## dnaC (Replicative DNA helicase DnaC), Bacillus subtilis [P37469]

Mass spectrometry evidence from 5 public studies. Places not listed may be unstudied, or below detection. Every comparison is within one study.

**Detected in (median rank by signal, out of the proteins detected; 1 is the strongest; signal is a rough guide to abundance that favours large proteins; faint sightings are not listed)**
- cultured cells: #860 of 1700 (4 studies, 210 to 1000)
- pellicle biofilm: #1500 of 2500 (1 study)

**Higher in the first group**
- ymcA deletion vs wild type, late exponential phase — Bacillus subtilis 168 cells grown in LB — 2.4-fold (n=4)
- ymcA deletion vs (p)ppGpp0 parent, late exponential phase — Bacillus subtilis 168 cells grown in LB — 1.8-fold (n=4)

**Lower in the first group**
- 20 h vs 8 h of biofilm growth — pellicle biofilm of Bacillus subtilis NCIB 3610 — 1.5-fold (n=3)
- 32 h vs 8 h of biofilm growth — pellicle biofilm of Bacillus subtilis NCIB 3610 — 2-fold (n=3)